# POU domain, class 5, transcription factor 1 (Pou5f1) in Mus musculus

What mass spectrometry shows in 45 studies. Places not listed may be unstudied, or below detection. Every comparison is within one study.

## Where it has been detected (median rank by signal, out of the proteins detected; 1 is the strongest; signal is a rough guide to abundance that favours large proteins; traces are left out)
* pluripotent stem cells: #1200 of 7000 (1 study)
* embryonic stem cells: #1300 of 5000 (25 studies, middle half 1100 to 1400)
* gastruloids: #1600 of 5000 (1 study)
* embryo: #2200 of 5700 (1 study)
* CGR8 cells: #2400 of 6000 (1 study)
* blastocyst: #2500 of 5100 (2 studies, 2100 to 2800)
* morula: #2600 of 4300 (2 studies, 1900 to 3200)
* NIH-3T3 cells: #3800 of 6800 (1 study)

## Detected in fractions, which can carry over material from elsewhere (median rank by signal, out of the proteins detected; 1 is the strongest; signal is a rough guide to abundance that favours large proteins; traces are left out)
* embryonic stem cells, nuclear extract: #350 of 3200 (2 studies, 260 to 440)
* embryonic stem cells, chromatin: #440 of 3500 (5 studies, 350 to 690)
* embryonic stem cells, nucleus: #540 of 4200 (3 studies, 280 to 740)
* stem cells, chromatin: #550 of 4300 (1 study)
* pluripotent stem cells, chromatin: #920 of 5600 (1 study)
* early differentiated embryonic stem cells, chromatin: #820 of 4200 (1 study)
* epiblast stem cells, chromatin: #960 of 4000 (1 study)
* embryonic stem cells, mitotic chromosomes: #870 of 3100 (1 study)

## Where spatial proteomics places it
* nuclear chromatin: E14TG2a cells
* chromatin: E14TG2a cells

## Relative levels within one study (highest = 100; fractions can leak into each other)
* blastocyst 100, morula 72, 8-cell embryo 21, MII oocytes 16

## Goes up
* 8-cell embryo vs 4-cell embryo, in mouse oocytes and preimplantation embryos: quantified only in 8-cell (n=3)
* blastocyst vs full-grown oocyte, in blastocysts from C57BL/6J female x PWK/PhJ male mice, cultured in vitro from 8-cell embryos vs full-grown oocytes of C57BL/6J female mice: quantified only in Blastocyst (n=2)
* CYLD-deficient vs wild-type, day 3 of reprogramming, in mouse embryonic fibroblasts and early iPSC colonies during reprogramming with Yamanaka factors: 1.8× (n=3)
* CYLD-deficient vs wild-type, day 4 of reprogramming, in mouse embryonic fibroblasts and early iPSC colonies during reprogramming with Yamanaka factors: 3.5× (n=3)
* day 3 vs day 0 of reprogramming, CYLD-deficient, in mouse embryonic fibroblasts and early iPSC colonies during reprogramming with Yamanaka factors: 66× (n=3)
* 2iL to serum/LIF for 1 day vs 2iL, in mouse E14Tg2a embryonic stem cells: 1.5× (n=3)
* morula vs 8-cell embryo, in mouse oocytes and preimplantation embryos: 2.7× (n=3)
* Mettl9 knockout vs wild type, in neural stem cells differentiated in culture from mouse E14 embryonic stem cells: 1.8× (n=3)
* postnatal day 5 vs day 2, in oocytes isolated from mouse ovaries: 3.1× (n=6)

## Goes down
* dTAG-13 vs DMSO, in OCT4-FKBP(F36V) knock-in mouse embryonic stem cells: quantified only in OCT4-FKBP DMSO (n=3)
* 120 h vs 0 h, in mouse embryonic stem cell-derived gastruloids: 4.6× (n=3)
* 96 h vs 0 h, in mouse embryonic stem cell-derived gastruloids: 1.8× (n=3)

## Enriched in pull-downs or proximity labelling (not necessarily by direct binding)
* wild-type octamer DNA vs mutant octamer DNA pull-down, in DNA-affinity pull-downs from extracts of Oct1-deficient mouse embryonic stem cells: quantified only in WT octamer (n=3)
* FLAG-Eif4a2 PTC pull-down vs empty FLAG vector, in anti-FLAG pull-downs from Eif4a2-knockout mouse embryonic stem cells: 8.9× (n=3)
* TET1 pull-down from wild-type cells vs Tet1 knockout cells, in anti-TET1 ChIP-MS pull-downs from mouse embryonic stem cells grown in serum plus LIF: quantified only in wild type (n=3)

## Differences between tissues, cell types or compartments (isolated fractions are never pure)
* BFP-positive vs reporter-negative cells, in FACS-sorted cells from mouse embryonic stem cell-derived gastruloids: 8.2× higher (n=3)

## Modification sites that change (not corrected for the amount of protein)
* S102 phosphorylation (P20263): 4OHT induction of cRAF-ErT2 (2 h) vs non-induced, both with DMSO, in Erk1-knockout, Erk2-null mouse embryonic stem cells expressing analogue-sensitive Erk2 Q103A and inducible cRAF-ErT2: 1.4× lower (n=3)
* S106 phosphorylation (P20263): 4OHT induction of cRAF-ErT2 (2 h) vs non-induced, both with DMSO, in Erk1-knockout, Erk2-null mouse embryonic stem cells expressing analogue-sensitive Erk2 Q103A and inducible cRAF-ErT2: 1.4× lower (n=3)
* S12 phosphorylation (P20263): etoposide (0.5 µM, 4 h) vs untreated, in mouse embryonic stem cells grown in SILAC medium: 2.1× lower (n=2)